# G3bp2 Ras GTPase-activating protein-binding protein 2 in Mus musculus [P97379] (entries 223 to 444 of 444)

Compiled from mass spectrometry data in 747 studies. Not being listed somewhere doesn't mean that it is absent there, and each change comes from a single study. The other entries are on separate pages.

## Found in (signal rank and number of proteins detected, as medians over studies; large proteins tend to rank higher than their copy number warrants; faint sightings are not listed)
- lymph node T cells	rank 2000 of 7000 (1 study)
- skin fibroblasts	rank 1800 of 5400 (1 study)
- ovary	rank 2000 of 6900 (2 studies, 2000 to 2100)
- preCFU-E bone marrow progenitors	rank 1600 of 4400 (1 study)
- colon	rank 1500 of 3900 (9 studies, middle half 1200 to 1800)
- left atrium	rank 1800 of 5300 (2 studies, 1700 to 1800)
- diaphragm	rank 1900 of 6100 (1 study)
- heart left ventricle	rank 1600 of 4200 (5 studies, 950 to 2300)
- peripheral nerve	rank 1300 of 2900 (1 study)
- submandibular gland	rank 1500 of 3900 (1 study)
- colon (Mus musculus with Citrobacter rodentium)	rank 1700 of 4700 (1 study)
- right ventricle	rank 1800 of 4900 (3 studies, 990 to 1900)
- calvarial osteoblasts	rank 1800 of 4800 (1 study)
- paw skin	rank 2100 of 6900 (2 studies, 1800 to 2400)
- prostate	rank 1400 of 3100 (2 studies)
- inhibitory forebrain neurons	rank 1600 of 3800 (1 study)
- small intestine	rank 2000 of 6000 (2 studies, 700 to 3200)
- cochlea	rank 980 of 1500 (1 study)
- colonic mucus	rank 990 of 1500 (1 study)
- femur	rank 2000 of 6200 (1 study)
- MIN6 cells	rank 1900 of 5600 (2 studies, 910 to 2900)
- spinal cord stem cell cultures	rank 1800 of 4900 (1 study)
- mixed forebrain culture	rank 1500 of 3300 (1 study)
- nucleus accumbens	rank 1600 of 3600 (2 studies, 1200 to 1900)
- aorta	rank 1700 of 4400 (3 studies, 1300 to 2000)
- quadriceps muscle	rank 1400 of 3100 (3 studies, 830 to 2900)
- kidney	rank 1900 of 5500 (22 studies, middle half 1500 to 2200)
- bone marrow-derived macrophages (Mus musculus with Mycobacterium avium)	rank 1200 of 2100 (1 study)
- pancreatic beta cells	rank 1400 of 2700 (2 studies, 520 to 2200)
- brain endothelial cells	rank 1800 of 4300 (5 studies, 1500 to 2700)
- muscle satellite cells	rank 1400 of 2700 (1 study)
- skeletal muscle	rank 1600 of 3700 (10 studies, middle half 1100 to 1800)
- muscle stem cells	rank 2100 of 5900 (2 studies, 1200 to 2900)
- Hepa 1-6 cells	rank 2100 of 6100 (2 studies, 2100 to 2200)
- mesangial cells	rank 1600 of 3500 (1 study)
- visceral adipose tissue	rank 2200 of 6300 (2 studies, 1800 to 2500)
- gonadal white adipocytes	rank 2400 of 7600 (1 study)
- forearm bone	rank 2200 of 6400 (1 study)
- pelvis	rank 2200 of 6100 (1 study)
- alveolar type 2 cells	rank 1700 of 3700 (1 study)
- gastrocnemius muscle	rank 1700 of 3800 (4 studies, 720 to 2300)
- splenic red pulp macrophages	rank 2300 of 6400 (1 study)
- muscle	rank 1700 of 3500 (2 studies, 1400 to 2000)
- spleen B cells	rank 2200 of 5900 (2 studies)
- B16 cells	rank 2100 of 5600 (1 study)
- B16-F10 cells	rank 2500 of 7400 (1 study)
- cancer-associated fibroblasts	rank 2100 of 5500 (1 study)
- subcutaneous adipose tissue	rank 2300 of 6200 (2 studies, 2000 to 2500)
- preMegE bone marrow progenitors	rank 1900 of 4200 (1 study)
- small intestine epithelium	rank 1900 of 4200 (2 studies, 1800 to 2000)
- heart	rank 2000 of 4500 (20 studies, middle half 1600 to 2400)
- C2C12 myotubes	rank 1800 of 3700 (4 studies, 1500 to 2600)
- glomerulus	rank 2100 of 5100 (4 studies, 890 to 2700)
- subcutaneous white adipose tissue	rank 2300 of 5900 (2 studies, 1700 to 2900)
- reticulocytes	rank 1300 of 2000 (1 study)
- cerebral microvessels	rank 1400 of 2300 (1 study)
- lens fiber cells	rank 1400 of 2300 (1 study)
- alveolar macrophages	rank 1900 of 4000 (1 study)
- intestinal epithelial cells	rank 2600 of 7300 (1 study)
- soleus muscle	rank 2100 of 4900 (4 studies, 1400 to 2300)
- tibialis anterior muscle	rank 1500 of 2400 (2 studies, 1200 to 1800)
- gastric epithelial cells	rank 2000 of 4400 (1 study)
- 3T3-L1 adipocytes	rank 1400 of 2200 (1 study)
- activated T cells	rank 1500 of 2300 (1 study)
- pulmonary artery smooth muscle cells	rank 1500 of 2200 (1 study)
- MH22a cells	rank 2500 of 6300 (1 study)
- Th17 cells	rank 2200 of 4600 (2 studies, 2000 to 2400)
- aortic root	rank 1600 of 2400 (1 study)
- preosteoclasts	rank 2500 of 5600 (1 study)
- naive CD4+ T cells	rank 2100 of 3800 (3 studies, 1700 to 2600)
- sciatic nerve	rank 2500 of 5500 (6 studies, 1400 to 3500)
- cardiomyocytes	rank 2600 of 5800 (2 studies, 2100 to 3100)
- γδT17 cells	rank 2700 of 6100 (1 study)
- back skin	rank 2100 of 3600 (1 study)
- rectus femoris muscle	rank 1900 of 2700 (1 study)
- B cells	rank 3000 of 6800 (2 studies, 2300 to 3600)
- marginal zone B cells	rank 2600 of 4900 (1 study)
- lung neutrophils	rank 2300 of 4000 (2 studies)
- splenic marginal zone B cells	rank 2600 of 4900 (1 study)
- bone marrow neutrophils	rank 2500 of 4000 (3 studies, 1400 to 2700)
- calvaria	rank 2600 of 4600 (1 study)
- kidney glomerulus	rank 3700 of 8800 (1 study)
- blood myeloid cells	rank 3300 of 6000 (1 study)
- nucleus pulposus	rank 2800 of 4300 (1 study)
- liver-recruited macrophages	rank 3200 of 4600 (1 study)
- mammary xenograft tumor (Homo sapiens with Mus musculus)	rank 4300 of 8100 (1 study)

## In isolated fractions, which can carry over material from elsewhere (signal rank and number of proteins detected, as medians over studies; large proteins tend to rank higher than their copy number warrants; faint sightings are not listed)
- J774 macrophages, light membranes	rank 180 of 3100 (1 study)
- embryonic stem cells, acid-extracted histones	rank 120 of 1200 (1 study)
- brain, nucleus	rank 200 of 3100 (1 study)
- frontal cortex, synaptosomes	rank 220 of 3000 (1 study)
- embryonic stem cells, nucleus	rank 330 of 5400 (2 studies, 220 to 450)
- embryonic fibroblasts, chromatin gradient fraction 5	rank 110 of 570 (1 study)
- brain, ribosomes	rank 93 of 340 (1 study)
- RAW264.7 cells, phagosomes	rank 290 of 2800 (1 study)
- neocortex, polysomes	rank 250 of 2000 (1 study)
- C2C12 cells, nucleus	rank 440 of 5800 (1 study)
- embryonic stem cells, mitotic chromosomes	rank 330 of 3100 (1 study)
- cerebral cortex, cytosol	rank 580 of 8200 (1 study)
- embryonic stem cells, ribosome-associated proteins	rank 180 of 730 (1 study)
- retina photoreceptor segments, photoreceptor segments	rank 420 of 3000 (1 study)
- pluripotent stem cells, chromatin	rank 570 of 5600 (1 study)
- cortical neuron soma, soma	rank 580 of 5800 (1 study)
- embryonic fibroblasts, chromatin gradient fraction 4	rank 340 of 1900 (1 study)
- inferior colliculus, synaptosome-enriched P2 fraction	rank 530 of 4700 (1 study)
- stem cells, chromatin	rank 530 of 4300 (1 study)
- hippocampus, cytosol	rank 760 of 7800 (1 study)
- bone marrow, cytoplasm	rank 740 of 7300 (1 study)
- testis, 80S ribosomes	rank 320 of 1300 (1 study)
- liver, nuclear extract	rank 730 of 6500 (1 study)
- kidney, nuclear extract	rank 760 of 7200 (1 study)
- embryonic stem cells, cytosol	rank 520 of 3300 (1 study)
- GT1-7 cells, mitochondria	rank 540 of 3400 (1 study)
- cortical neurons, membranes	rank 420 of 1900 (1 study)
- brain, pericentric heterochromatin	rank 520 of 2800 (1 study)
- retina outer nuclear layer, outer nuclear layer	rank 560 of 3200 (1 study)
- iKras PDAC cells, RNA-bound proteins (OOPS interface)	rank 470 of 2200 (1 study)
- GT1-7 cells, light organelle pellet	rank 590 of 3500 (1 study)
- pachytene/diplotene/diakinesis spermatocytes, chromatin	rank 470 of 2000 (1 study)
- retina, membranes	rank 670 of 4200 (1 study)
- spinal cord, insoluble fraction	rank 660 of 3800 (1 study)
- embryonic stem cells, nuclear extract	rank 640 of 3200 (2 studies, 440 to 840)
- bone marrow-derived macrophages, phagosomes	rank 540 of 2100 (1 study)
- C2C12 cells, cytoplasm	rank 1000 of 6900 (1 study)
- liver, mitochondria	rank 640 of 2700 (1 study)
- embryonic fibroblasts, membranes	rank 780 of 3700 (1 study)
- mesothelial cells, membranes	rank 1000 of 6000 (1 study)
- 9091 pancreatic cancer cells, culture medium	rank 700 of 2700 (1 study)
- mesothelial cells, cytosol	rank 890 of 4200 (1 study)
- cortical cultures, culture medium	rank 700 of 2500 (1 study)
- cortical cultures, culture medium (Mus musculus with Human alphaherpesvirus 1)	rank 720 of 2600 (1 study)
- hippocampus, synaptosomes	rank 1400 of 8100 (1 study)
- pancreas, soluble fraction	rank 980 of 4000 (1 study)
- brain, synaptic vesicles	rank 870 of 3100 (1 study)
- hepatic stellate cells, cytosol	rank 880 of 3100 (1 study)
- heart left ventricle, soluble fraction	rank 1200 of 5500 (1 study)
- embryonic stem cells, chromatin	rank 1300 of 5400 (2 studies, 420 to 2100)
- astrocytes, culture medium	rank 1000 of 3400 (1 study)
- brown adipose tissue, mitochondria	rank 1100 of 4300 (1 study)
- cerebral cortex, synaptoneurosomes	rank 1600 of 8600 (1 study)
- cerebral cortex, synaptosomes	rank 1400 of 6400 (2 studies)
- striatum, synaptosomes	rank 1600 of 7800 (1 study)
- heart, membranes	rank 1200 of 4900 (1 study)
- hepatic stellate cells, membranes	rank 1100 of 3900 (1 study)
- small intestinal epithelial cells, membranes	rank 1400 of 6400 (1 study)
- lung, nuclear extract	rank 1600 of 7400 (1 study)
- brain, membranes	rank 1200 of 4600 (1 study)
- liver, cytoplasm	rank 1700 of 6600 (1 study)
- bone marrow, membranes	rank 2200 of 8500 (1 study)
- brain microvessels, microvascular fragments	rank 2400 of 9100 (1 study)

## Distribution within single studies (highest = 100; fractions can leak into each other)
- blastocyst 100, germinal vesicle oocytes 68, metaphase II oocytes 52, 1-cell embryo 40, down to 4-cell embryo 12
- thymus 100, spleen 61, lung 48
- blastocyst 100, MII oocytes 71, morula 58, late 1-cell embryo 57, down to late 2-cell embryo 35
- brain nucleus 100, brain pericentric heterochromatin 17, liver nucleus 6, liver pericentric heterochromatin 2
- small intestine 100, brain 69, kidney 61, liver 57, down to lung 23
- dorsal root ganglion 100, dorsal spinal cord 31, paw skin 16, sciatic nerve 7
- fractions of neural stem cells: cytosol 100, whole 59, nucleus 27

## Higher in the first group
- LPS + IL-4 stimulation vs naive — primary B cells from mouse lymph nodes, activated in culture — 4-fold (n=3)
- activated vs naive — primary B cells from mouse lymph nodes — 2.9-fold (n=3)
- LPS and IL-4 (24 h) vs naive — CD19+ B cells sorted from lymph nodes of adult C57BL/6 mice — 3-fold (n=3)
- anti-CD40 + IL-4 (40 h) vs naive — B cells purified from lymph nodes of adult C57BL/6 mice — 3.5-fold (n=3)
- anti-IgM (40 h) vs naive — B cells purified from lymph nodes of adult C57BL/6 mice — 2.9-fold (n=3)
- anti-IgM + anti-CD40 (40 h) vs naive — B cells purified from lymph nodes of adult C57BL/6 mice — 3.2-fold (n=3)
- anti-IgM + anti-CD40 + IL-4 (40 h) vs naive — B cells purified from lymph nodes of adult C57BL/6 mice — 3.9-fold (n=3)
- anti-IgM + IL-4 (40 h) vs naive — B cells purified from lymph nodes of adult C57BL/6 mice — 4.2-fold (n=3)
- CD3/CD28 activation for 24 h vs non-stimulated, empty vector — primary CD4+ T cells from mice transduced with an empty vector — 1.7-fold (n=4)
- CD3/CD28 activation for 48 h vs non-stimulated, empty vector — primary CD4+ T cells from mice transduced with an empty vector — 2-fold (n=4)
- CD3/CD28 stimulation for 48 h vs not stimulated, Foxk1 knockout — CD8+ T cells from wild-type mice — 2.5-fold (n=4)
- neonatal vs normal-hearing adult — cochleae of male BALB/c mice vs cochleae of adult male BALB/c mice — quantified only in Neonate (n=3)
- 24 h of epiblast-like cell induction vs untreated — mouse embryonic stem cells (E14TG2a) differentiated towards epiblast-like cells — 1.8-fold (n=4)
- 48 h of epiblast-like cell induction vs untreated — mouse embryonic stem cells (E14TG2a) differentiated towards epiblast-like cells — 1.6-fold (n=4)
- serum/LIF steady state vs 2iL ground state — mouse E14Tg2a embryonic stem cells — 1.6-fold (n=3)
- 2iL to serum/LIF for 1 day vs 2iL — mouse E14Tg2a embryonic stem cells — 2-fold (n=3)
- RAPIDASH eluate vs sucrose cushion pellet — ribosome-associated proteins enriched by RAPIDASH from mouse E14 embryonic stem cells vs ribosome-containing sucrose cushion pellet from mouse E14 embryonic stem cells — 1.5-fold (n=3)
- 48 h vs 0 h — mouse embryonic stem cell-derived gastruloids — 2.5-fold (n=3)
- 72 h vs 0 h — mouse embryonic stem cell-derived gastruloids — 1.6-fold (n=3)
- HPRT1 DsiRNA lipid nanoparticles vs no lipid nanoparticles, wild type — liver of mice — 1.7-fold (n=3)
- 4 weeks vs 1 week of age — liver of C57BL/6J mice — 1.6-fold (n=10)
- hepatocyte Tsc1 knockout with RagA GTP vs wild type — livers of adult female mice after 24 h fasting — 1.4-fold (n=4)
- poly(I:C) (10 µg/ml, 24 h) vs untrained — macrophages differentiated in culture from mouse Hoxb8 progenitors with M-CSF — 1.5-fold (n=4)
- 4F mini-oocytes (day 21) vs in vivo fully grown oocytes — oocyte-like cells (mini-oocytes) induced in culture from mouse embryonic stem cells vs fully grown oocytes collected from ovaries of mice — 1.9-fold (n=3)
- 24 h activation with anti-CD3/CD28 vs resting, young mice — naive CD4+ T cells purified from spleens of mice — 2.6-fold (n=3)
- postnatal day 5 vs day 2 — oocytes isolated from mouse ovaries — 1.9-fold (n=6)
- BB94 vs DMSO — conditioned medium of cultured pancreatic cancer cells derived from KPCP mouse tumors — 1.5-fold (n=3)
- Maea conditional knockout vs wild type — sorted blood reticulocytes of mice — 1.6-fold (n=3)
- Ube2h conditional knockout vs wild type — sorted blood reticulocytes of mice — 1.7-fold (n=3)
- Ypel5 conditional knockout vs wild type — sorted blood reticulocytes of mice — 1.5-fold (n=3)
- Ube2h conditional knockout (Vav1-Cre) vs wild type — sorted blood reticulocytes of mice — 1.8-fold (n=3)
- Maea conditional knockout (Vav1-Cre) vs wild type — sorted blood reticulocytes of mice — 2.4-fold (n=2)
- activated (CD11a-positive) vs control (CD11a-negative) CD4+ T cells, in wild-type mice — flow-sorted splenic CD4+ T cells from Plasmodium chabaudi-infected mice at day 6 of infection — 1.7-fold (n=3)
- activated (CD11a-positive) vs control (CD11a-negative) CD4+ T cells, in P2rx7 knockout mice — flow-sorted splenic CD4+ T cells from Plasmodium chabaudi-infected mice at day 6 of infection — 3.2-fold (n=3)
- exercise training vs sedentary — triceps muscle of mice — 2.1-fold (n=5)

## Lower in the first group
- LmnaG609G/G609G progeria (Mmp13+/+) vs wild type — aortic arch of 10-week-old mice (formalin-fixed, paraffin-embedded) — 3.8-fold (n=5)
- quizartinib (24 h) vs untreated — mouse Ba/F3 cells expressing FLT3-ITD with the insertion in the juxtamembrane domain — 2.1-fold (n=4)
- quizartinib (24 h) vs untreated — mouse Ba/F3 cells expressing FLT3-ITD with the insertion in the tyrosine kinase domain — 1.8-fold (n=4)
- mTOR inhibitor (5 days) vs normal E4.5 — single pre-implantation mouse embryos — 2-fold (n=4)
- 4 weeks vs 1 week of age — brain of C57BL/6J mice — 1.5-fold (n=9)
- 3 months vs 1 month old, wild type — crude synaptic vesicle fraction from brains of mice — 1.7-fold (n=3)
- 2i + LIF medium vs serum + LIF medium — chromatin purified by SPACE from 46C mouse embryonic stem cells — 2.2-fold (n=2)
- 120 h vs 0 h — mouse embryonic stem cell-derived gastruloids — 1.9-fold (n=3)
- day 4 neutrophils vs day 0 progenitors, control cells — neutrophils differentiated from mouse Hoxb8 cells for 4 days vs mouse Hoxb8 cell-derived progenitors, before differentiation — 3.7-fold (n=3)
- differentiated enterocyte-like state (Wnt inhibition with IWP-2) vs crypt-like state (Wnt stimulation with CHIR99021) — mini-gut organoids grown from mouse Lgr5+ intestinal stem cells in Matrigel — 1.5-fold (n=3)
- differentiated (Wnt inhibition, IWP-2) vs crypt-like (Wnt stimulation, CHIR99021) — mini-gut organoids grown in Matrigel from mouse Lgr5+ intestinal stem cells — 1.5-fold (n=3)
- late 2-cell embryo vs late 1-cell embryo — mouse oocytes and preimplantation embryos — 1.7-fold (n=3)
- monocytic MDSC vs TAM — purified monocytic myeloid-derived suppressor cells differentiated ex vivo from bone marrow of C57BL/6 mice vs ex vivo differentiated bone marrow-derived myeloid cells of C57BL/6 mice cultured in B16F0-MCSF conditioned medium — 2.7-fold (n=3)
- zygotene vs leptotene spermatocytes — sorted male germ cells from mouse testis — 1.7-fold (n=3)

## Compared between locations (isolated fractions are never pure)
- MoVes vs large EVs — extracellular vesicles from mouse 4T1 breast cancer cells — 6.3-fold lower (n=3)
- MDVs vs parental mitochondria, PINK1 wild-type — Mus musculus brain — 3.9-fold higher (n=3)
- GFP-positive interneurons vs GFP-negative cells, both sham — Mus musculus — 1.5-fold higher (n=6)
- dorsal spinal cord vs dorsal root ganglia — Mus musculus — 3.2-fold lower (n=6)
- BFP-positive vs reporter-negative cells — FACS-sorted cells from mouse embryonic stem cell-derived gastruloids — 1.9-fold higher (n=3)
- kidney vs brain — Mus musculus — 1.6-fold lower (n=2)
- kidney vs brain — Mus musculus — 1.7-fold lower (n=2)
- lung vs liver, ZT7 — Mus musculus nuclear extract — 3.2-fold lower (n=3)
- nucleus vs whole cell input — mouse neural stem cells — 1.9-fold lower (n=4)
- nucleus vs cytosol — mouse neural stem cells — 3.5-fold lower (n=4)
- outer nuclear layer vs photoreceptor segments, in control mice — Mus musculus — 1.6-fold lower (n=6)
- TIS vs parental cell lysate — Mus musculus T-cell blasts — 4.1-fold lower (n=3)
- TIS vs parental cell lysate — Mus musculus T-cell blasts — quantified only in CD8 T cells (n=3)

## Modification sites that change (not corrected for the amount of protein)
- S225 phosphorylation (P97379): chronic insulin vs untreated, both insulin-stimulated — mouse 3T3-L1 adipocytes differentiated in culture — 2-fold higher (n=4)
- S225 phosphorylation (P97379): chronic insulin vs untreated, both unstimulated — mouse 3T3-L1 adipocytes differentiated in culture — 2-fold higher (n=4)
- S225 phosphorylation (P97379): JAK2 V617F vs wild-type JAK2, both untreated — mouse Ba/F3 pro-B cells expressing JAK2 — quantified only in V617F untreated (n=4)
- T227 phosphorylation (P97379): chronic insulin vs untreated, both insulin-stimulated — mouse 3T3-L1 adipocytes differentiated in culture — 1.6-fold higher (n=4)